**EPS15 – Epidermal growth factor receptor substrate 15, Homo sapiens (entries 1 to 284 of 854)**

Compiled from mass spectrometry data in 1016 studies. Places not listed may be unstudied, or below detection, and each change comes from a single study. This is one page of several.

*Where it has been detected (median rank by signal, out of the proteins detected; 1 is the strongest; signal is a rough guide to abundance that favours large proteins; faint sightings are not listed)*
K029A cells; rank 150 of 6600 (1 study)
JJN-3 cells; rank 290 of 8400 (1 study)
OCI-Ly1 cells; rank 420 of 7900 (1 study)
synovial membrane; rank 450 of 7000 (1 study)
THP-1 macrophages (Homo sapiens with Vaccinia virus); rank 490 of 7200 (1 study)
iPSC-derived retinal pigment epithelium; rank 510 of 7600 (1 study)
RC-K8 cells; rank 540 of 7800 (1 study)
pleura; rank 500 of 5500 (1 study)
femoral artery; rank 430 of 3600 (1 study)
NCI-H929 cells; rank 680 of 8500 (1 study)
NALM-6 cells; rank 670 of 8100 (1 study)
cultured breast cell line; rank 620 of 6900 (1 study)
NCI-H1568 cells; rank 640 of 7200 (1 study)
mesangial cells; rank 650 of 6800 (1 study)
TEX cells; rank 660 of 6800 (1 study)
MEL202 R625G-DEG cells; rank 740 of 7900 (1 study)
BeWo b30 cells; rank 570 of 4000 (1 study)
fibroblasts (Homo sapiens with human cytomegalovirus); rank 740 of 6600 (1 study)
HFFF-TERT fibroblasts (Homo sapiens with Human betaherpesvirus 5); rank 780 of 7000 (2 studies, 720 to 830)
lymphoblastoid cells; rank 560 of 3600 (2 studies, 440 to 680)
HFFF-TERT fibroblasts (Homo sapiens with human cytomegalovirus); rank 720 of 5800 (1 study)
UT-7 cells; rank 730 of 5900 (1 study)
ME-1 cells; rank 740 of 5800 (1 study)
platelets; rank 560 of 3300 (6 studies, 410 to 980)
fibroblasts (Homo sapiens with Murine respirovirus); rank 840 of 7300 (1 study)
ARPE-19 cells; rank 810 of 6600 (2 studies, 500 to 1100)
HPAC cells; rank 790 of 6100 (1 study)
urothelial cells (Homo sapiens with BK polyomavirus); rank 880 of 7500 (1 study)
lymphoma cell lines; rank 990 of 9100 (1 study)
urothelial cells; rank 900 of 7500 (1 study)
fibroblasts; rank 920 of 7300 (3 studies, 840 to 3300)
HFFF-TERT fibroblasts; rank 890 of 6900 (2 studies, 880 to 900)
HFFF2 cells; rank 890 of 6700 (1 study)
bone marrow reticulocytes; rank 460 of 1700 (1 study)
HFFF-TERT fibroblasts (Homo sapiens with Vaccinia virus); rank 920 of 6900 (2 studies, 900 to 940)
peripheral blood mononuclear cells; rank 870 of 6100 (4 studies, 370 to 1500)
kidney tubulointerstitium; rank 920 of 6800 (1 study)
Panc 10.05 cells; rank 830 of 5500 (1 study)
HFFF2 cells (Homo sapiens with Human betaherpesvirus 5); rank 950 of 6800 (1 study)
LM2 cells; rank 990 of 7400 (1 study)
mature monocyte-derived dendritic cells (Homo sapiens with human herpesvirus 2); rank 720 of 3800 (1 study)
cervical squamous cell carcinoma cells; rank 940 of 6300 (1 study)
KBM-7 cells; rank 1000 of 7500 (1 study)
1BR3-hTERT cells; rank 1000 of 7400 (1 study)
HaCaT cells (Homo sapiens with Human alphaherpesvirus 1); rank 930 of 5800 (1 study)
T2 cells; rank 850 of 4700 (1 study)
A-498 cells; rank 1100 of 7400 (1 study)
HEL92.1.7 cells; rank 1000 of 5800 (1 study)
SET-2 cells; rank 1000 of 5900 (1 study)
monocyte-derived mature dendritic cells; rank 820 of 3900 (1 study)
Kasumi-1 cells; rank 910 of 4500 (3 studies, 510 to 1200)
A549 cells (Homo sapiens with Simian adenovirus Y25 with Severe acute respiratory syndrome coronavirus 2); rank 1100 of 6400 (1 study)
monocyte-derived mature dendritic cells (Homo sapiens with Human alphaherpesvirus 2); rank 860 of 3900 (1 study)
Ewing sarcoma cells; rank 1200 of 7300 (1 study)
iPSC-derived macrophages; rank 1000 of 5300 (3 studies, 740 to 1400)
MNT-1 cells; rank 1100 of 5800 (2 studies, 890 to 1200)
Burkitt lymphoma tumor; rank 970 of 4900 (1 study)
UPMM3 cells; rank 800 of 3200 (1 study)
KG-1a cells; rank 1100 of 6000 (1 study)
SCC13 cells; rank 940 of 4400 (1 study)
testis; rank 1100 of 5700 (1 study)
blood platelets; rank 740 of 2600 (4 studies, 190 to 980)
renal proximal tubular epithelial cells; rank 1300 of 7500 (1 study)
MDA-MB-468 cells; rank 1200 of 6200 (4 studies, 1000 to 1600)
spleen; rank 840 of 3200 (1 study)
kidney tubular epithelial cells; rank 1400 of 9200 (1 study)
renal proximal tubular epithelial cells (Homo sapiens with BK polyomavirus); rank 1300 of 7500 (1 study)
iPSC-derived microglia; rank 1000 of 4800 (4 studies, 530 to 3700)
nasal mucosa; rank 950 of 4000 (1 study)
mature monocyte-derived dendritic cells; rank 940 of 3800 (1 study)
synovial fibroblasts; rank 990 of 4100 (2 studies, 960 to 1000)
dental pulp stem cells; rank 1000 of 4400 (1 study)
skeletal muscle myotubes; rank 910 of 3400 (2 studies, 670 to 1200)
SNU-C5 cells (Homo sapiens with Escherichia coli); rank 1500 of 9100 (1 study)
SNU-C5 cells; rank 1400 of 8000 (1 study)
KYSE-270 cells; rank 1400 of 8300 (1 study)
foreskin fibroblasts; rank 1300 of 7200 (1 study)
SaOS-2 cells; rank 1300 of 7000 (1 study)
H460 cells; rank 1300 of 6500 (1 study)
lymph node perfusate; rank 620 of 1500 (1 study)
naive pluripotent stem cells; rank 1100 of 4300 (1 study)
white matter; rank 1400 of 6900 (1 study)
Ramos cells; rank 1100 of 4500 (5 studies, 840 to 3600)
SD-1 cells; rank 1300 of 5700 (1 study)
UPMM2 cells; rank 910 of 3000 (1 study)
leukemic stem/progenitor cells; rank 1500 of 7800 (1 study)
SK-BR-3 cells; rank 1300 of 5700 (2 studies, 1100 to 1500)
iPSC-derived astrocytes (Homo sapiens with JC polyomavirus); rank 1500 of 7600 (1 study)
mature monocyte-derived dendritic cells (Homo sapiens with human herpesvirus 1); rank 1000 of 3800 (1 study)
MRC-5 cells (Homo sapiens with Simian adenovirus Y25 with Severe acute respiratory syndrome coronavirus 2); rank 1300 of 5900 (1 study)
cancer-associated fibroblasts; rank 1400 of 6700 (2 studies, 1300 to 1500)
pancreatic tumor; rank 1500 of 8200 (2 studies, 1400 to 1700)
B cells; rank 1200 of 4900 (2 studies, 1100 to 1300)
SW1990 cells; rank 1400 of 7000 (1 study)
SK-MEL-239 cells; rank 1200 of 4700 (1 study)
H441 cells; rank 1500 of 7700 (2 studies, 800 to 2300)
SK-MEL-28 cells; rank 1800 of 11000 (1 study)
MIA PaCa-2 cells; rank 1400 of 6100 (8 studies, middle half 890 to 2300)
dermal lymphatic endothelial cells; rank 1200 of 4600 (1 study)
OVCAR-8 cells; rank 1400 of 6000 (3 studies, 810 to 1700)
SCaBER cells; rank 1300 of 5400 (1 study)
A1847 cells; rank 1200 of 4400 (1 study)
CHLA-266 cells; rank 930 of 2700 (1 study)
bone marrow plasma cells; rank 1200 of 4400 (2 studies, 900 to 1500)
pericytes (Homo sapiens with Human immunodeficiency virus 1 with Severe acute respiratory syndrome coronavirus 2); rank 1400 of 6500 (1 study)
endothelial colony forming cells; rank 1600 of 8300 (1 study)
prostate tumor orthograft (Homo sapiens with Mus musculus); rank 980 of 3000 (1 study)
mammary xenograft tumor (Homo sapiens with Mus musculus); rank 1600 of 8100 (1 study)
CD34+ hematopoietic stem/progenitor cells; rank 1500 of 7000 (1 study)
K562 cells; rank 1400 of 5900 (23 studies, middle half 1200 to 1900)
cancer cell lines; rank 1500 of 6900 (2 studies, 1200 to 1800)
RT-112 cells; rank 920 of 2600 (1 study)
monocyte-derived mature dendritic cells (Homo sapiens with Human alphaherpesvirus 1); rank 1100 of 3900 (1 study)
MEG-01 cells; rank 1600 of 7300 (2 studies, 1200 to 2000)
MCF7 and T47D cells; rank 1600 of 7400 (1 study)
neutrophils; rank 1000 of 3100 (4 studies, 790 to 1900)
CD4+CCR6+ T cells; rank 1300 of 5000 (1 study)
BT-549 cells; rank 1600 of 7000 (3 studies, 1100 to 1800)
mesenchymal stem cells; rank 1600 of 6900 (2 studies, 1000 to 2100)
valve interstitial cells; rank 1600 of 7600 (1 study)
MRC-5 cells; rank 1300 of 4700 (2 studies, 1200 to 1400)
pericytes (Homo sapiens with Severe acute respiratory syndrome coronavirus 2); rank 1500 of 6500 (1 study)
SKOV3-IP1 cells; rank 1500 of 6300 (1 study)
GAMG cells; rank 1600 of 7000 (2 studies, 1300 to 1900)
LS180 cells; rank 2000 of 11000 (1 study)
hematopoietic stem cells; rank 1100 of 3500 (1 study)
mitral valve; rank 1000 of 3000 (1 study)
colorectal cancer organoids; rank 1500 of 6200 (3 studies, 840 to 2200)
breast; rank 1500 of 5900 (3 studies, 1500 to 2500)
A549-hACE2 cells; rank 1600 of 6700 (1 study)
dermal microvascular endothelial cells; rank 1600 of 6700 (2 studies, 530 to 2700)
RS4;11 cells; rank 1500 of 5800 (1 study)
red blood cells; rank 570 of 840 (1 study)
mobilized peripheral blood CD34+ cells; rank 1800 of 8300 (1 study)
aortic smooth muscle cells; rank 1400 of 5300 (1 study)
SKM-1 cells; rank 1500 of 6000 (1 study)
TIG-3 cells; rank 1600 of 6700 (1 study)
macrophages; rank 1200 of 3600 (2 studies, 770 to 1600)
ovarian clear cell carcinoma cells; rank 1600 of 6100 (1 study)
monocytes; rank 1200 of 3400 (2 studies)
tumor; rank 1600 of 6200 (1 study)
memory T cells; rank 1500 of 5500 (1 study)
retinal pigment epithelium; rank 1700 of 7100 (1 study)
A549-hACE2 cells (Homo sapiens with Severe acute respiratory syndrome coronavirus 2); rank 1700 of 6700 (1 study)
LNCaP AI cells; rank 1700 of 6700 (1 study)
T24 cells; rank 1800 of 7700 (2 studies, 1200 to 2400)
KG-1 cells; rank 1600 of 6000 (1 study)
liver spheroids; rank 1600 of 5900 (1 study)
coronary artery smooth muscle cells; rank 1200 of 3600 (2 studies, 1200 to 1300)
SeAx cells; rank 1200 of 3500 (1 study)
AML blasts; rank 1600 of 5800 (2 studies, 1500 to 1600)
SU.86.86 cells; rank 1800 of 7900 (1 study)
tonsil; rank 1500 of 5000 (1 study)
HEL cells; rank 1500 of 5500 (1 study)
U937 cells; rank 1500 of 5400 (6 studies, 420 to 1800)
peripheral blood leukemia cells; rank 1600 of 5600 (3 studies, 1400 to 1900)
OCI-AML5 cells; rank 1600 of 5900 (1 study)
iPSC-derived neuronal cells; rank 1900 of 7600 (1 study)
fibroblasts (Homo sapiens with Human betaherpesvirus 5); rank 1800 of 6900 (1 study)
trophoblast stem cells; rank 1500 of 5200 (2 studies, 510 to 2600)
midbrain organoids; rank 1700 of 6300 (1 study)
1321N1 cells; rank 2200 of 11000 (1 study)
COR-L24 cells; rank 2000 of 8500 (1 study)
T-ALL cells; rank 1900 of 7500 (1 study)
vertebra; rank 1600 of 5700 (1 study)
451Lu cells; rank 1400 of 4000 (1 study)
monocyte-derived macrophages; rank 1600 of 5700 (7 studies, 1200 to 3000)
luminal progenitor cells; rank 1700 of 5800 (1 study)
BJ-5ta cells; rank 1800 of 6400 (1 study)
heart left ventricle; rank 1800 of 6800 (2 studies, 1500 to 2100)
HCCLM3 cells; rank 1700 of 5800 (1 study)
U251 cells; rank 1600 of 5400 (3 studies, 770 to 4300)
pericytes; rank 1800 of 6500 (1 study)
UM-UC-3 cells; rank 1400 of 4100 (2 studies, 950 to 1900)
CD8+ T cell clones; rank 1200 of 2800 (1 study)
Ewing sarcoma xenograft tumors (Homo sapiens with Mus musculus); rank 1700 of 5600 (1 study)
U1 cells (Homo sapiens with Human immunodeficiency virus 1); rank 1800 of 6400 (1 study)
Hs 578T cells; rank 1700 of 5600 (2 studies, 1000 to 2400)
endothelial cells; rank 1500 of 4300 (1 study)
hTERT RPE-1 cells; rank 1900 of 7100 (3 studies, 1000 to 2800)
blood neutrophils; rank 1400 of 3800 (9 studies, middle half 1000 to 1600)
pancreatic stellate cells; rank 1500 of 4200 (1 study)
PANC-1 cells; rank 1800 of 6600 (5 studies, 1200 to 2100)
bone marrow mesenchymal stem cells; rank 1900 of 7100 (1 study)
HEK293 Flp-In cells; rank 2100 of 8400 (1 study)
giant cell tumor of bone cells; rank 1900 of 7000 (1 study)
bone marrow; rank 1400 of 3800 (2 studies, 1200 to 1700)
blood; rank 1300 of 3400 (1 study)
colon goblet cells; rank 1900 of 6800 (1 study)
organotypic epidermis; rank 1900 of 6700 (1 study)
N/TERT-1 keratinocytes; rank 1900 of 6900 (1 study)
VM-Cub-1 cells; rank 1100 of 2400 (1 study)
pancreatic cancer cell lines; rank 1400 of 3500 (1 study)
articular chondrocytes; rank 1900 of 7200 (1 study)
SW1710 cells; rank 1200 of 2500 (1 study)
liver sinusoidal endothelial cells; rank 1900 of 6800 (1 study)
glioblastoma cells; rank 1800 of 6400 (5 studies, 1400 to 2600)
MCF7-TR cells; rank 820 of 1300 (1 study)
premotor cortex; rank 1400 of 3700 (1 study)
Mono-Mac-6 cells; rank 1800 of 6000 (1 study)
bone marrow mesenchymal stromal cells; rank 1600 of 4800 (2 studies, 1500 to 1700)
liver endothelial cells; rank 2100 of 8400 (1 study)
H1792 cells; rank 1200 of 2900 (1 study)
gingival fibroblasts (Homo sapiens with Human alphaherpesvirus 1); rank 1700 of 5200 (1 study)
HUVEC; rank 1900 of 6500 (5 studies, 1300 to 2500)
iris; rank 1200 of 2800 (1 study)
peripheral blood AML blasts; rank 1700 of 5500 (1 study)
brown adipocytes; rank 1300 of 3100 (1 study)
naive T cells; rank 1700 of 5400 (1 study)
trigeminal ganglion; rank 1100 of 2300 (1 study)
MM.1S cells; rank 1800 of 5600 (8 studies, middle half 1600 to 2100)
HT-29 cells; rank 2200 of 9100 (3 studies, 1800 to 2400)
skin fibroblasts; rank 1500 of 3900 (8 studies, middle half 1200 to 1900)
KGN cells; rank 1500 of 4100 (3 studies, 1500 to 1900)
osteoblasts; rank 2000 of 7100 (1 study)
THP-1 macrophages; rank 1700 of 4900 (7 studies, 450 to 2800)
THP-1 cells; rank 1700 of 5100 (15 studies, middle half 1300 to 2300)
subcutaneous adipose tissue; rank 1500 of 3900 (3 studies, 1300 to 2100)
blood serum; rank 860 of 1300 (1 study)
AML cells; rank 1800 of 5800 (4 studies, 1300 to 2300)
reticulocytes; rank 810 of 1200 (1 study)
embryonic stem cells; rank 2000 of 7200 (5 studies, 1500 to 2500)
monocyte-derived dendritic cells; rank 1100 of 2100 (1 study)
proximal tubular epithelial cells; rank 1900 of 6400 (1 study)
HT-1080 cells; rank 2200 of 8200 (3 studies, 2200 to 2300)
T47D cells; rank 1800 of 5700 (4 studies, 1100 to 3600)
Patu-T cells; rank 1300 of 2800 (1 study)
HCA2 fibroblasts; rank 1100 of 2000 (1 study)
lung; rank 1800 of 5300 (6 studies, 820 to 2000)
HL-60 cells; rank 1800 of 5400 (5 studies, 1400 to 2500)
lung microvascular endothelial cells; rank 1600 of 4600 (1 study)
LX-2 cells; rank 2100 of 7300 (2 studies, 1400 to 2800)
mural thrombus; rank 1000 of 1700 (1 study)
cholangiocytes; rank 2100 of 7500 (1 study)
bone marrow stromal stem cells; rank 1500 of 3700 (1 study)
HCT-15 cells; rank 1900 of 5900 (2 studies, 760 to 3000)
GP2d cells; rank 1900 of 6200 (1 study)
lung endothelial cells; rank 2300 of 8500 (1 study)
DKFZ-BT40 cells; rank 1900 of 5600 (1 study)
dermal fibroblasts; rank 1900 of 5700 (7 studies, 1500 to 2800)
PLB-985 cells; rank 1900 of 5900 (1 study)
DKFZ-BT66 cells; rank 1900 of 5700 (1 study)
meibomian gland carcinoma cells; rank 1500 of 3800 (1 study)
U2OS cells; rank 2000 of 6700 (12 studies, middle half 1500 to 2500)
tumor-associated macrophages; rank 1700 of 4700 (2 studies, 930 to 2500)
skin-derived mast cells; rank 1600 of 4100 (1 study)
SUM159PT cells; rank 1900 of 5600 (5 studies, 1300 to 2800)
ML-2 cells; rank 1900 of 5800 (1 study)
HEK293A cells; rank 1700 of 4400 (1 study)
HFF-1 cells (Homo sapiens with Human betaherpesvirus 5); rank 1800 of 5100 (1 study)
MM6 cells; rank 1900 of 5900 (1 study)
craniopharyngioma; rank 1800 of 5300 (1 study)
sperm; rank 1700 of 4500 (4 studies, 850 to 2500)
CD4+ T cells; rank 2200 of 7700 (2 studies, 1400 to 3000)
heart; rank 1500 of 3600 (2 studies, 410 to 2600)
OCI-AML3 cells; rank 1800 of 5200 (2 studies, 1800 to 1900)
bronchoalveolar lavage fluid; rank 1500 of 3300 (2 studies, 1100 to 1800)
microglia; rank 2200 of 7200 (1 study)
peripheral blood leukocytes; rank 1600 of 4100 (1 study)
cartilage chondrocytes; rank 1400 of 3100 (1 study)
brain endothelial cells; rank 2400 of 8500 (1 study)
hepatic stellate cells; rank 2100 of 6400 (1 study)
PSN1 cells; rank 2400 of 8900 (1 study)
pancreatic stroma; rank 1900 of 5300 (1 study)
MOLT-4 cells; rank 1900 of 5600 (2 studies, 1200 to 2700)
BJ fibroblasts; rank 1300 of 2500 (1 study)
ovarian tumor; rank 2200 of 7300 (3 studies, 2200 to 2500)
OMM2.5 cells; rank 1500 of 3400 (1 study)
PL-21 cells; rank 2000 of 5700 (1 study)
bile duct; rank 1800 of 4600 (1 study)
HFF-1 cells; rank 1800 of 4700 (4 studies, 1500 to 2800)
MV4-11 cells; rank 2100 of 6700 (5 studies, 1600 to 3200)
Caco-2 cells; rank 2100 of 6800 (3 studies, 2100 to 3300)
iPSC-derived dopaminergic neurons; rank 2400 of 8800 (1 study)
skin; rank 1600 of 3600 (8 studies, middle half 1500 to 2100)
OECM-1 cells; rank 2100 of 6700 (1 study)
exocrine pancreas parenchyma; rank 2000 of 5900 (1 study)
coronary artery endothelial cells; rank 1800 of 4700 (3 studies, 1200 to 2100)
EOL-1 cells; rank 2000 of 5900 (1 study)
skull; rank 1900 of 5100 (1 study)
osteosarcoma cells; rank 2200 of 7100 (1 study)
LNCaP cells; rank 2000 of 6100 (6 studies, 1300 to 2500)
D283 Med cells; rank 2600 of 9600 (1 study)
MKL-1 cells (Homo sapiens with Merkel cell polyomavirus); rank 1600 of 3900 (1 study)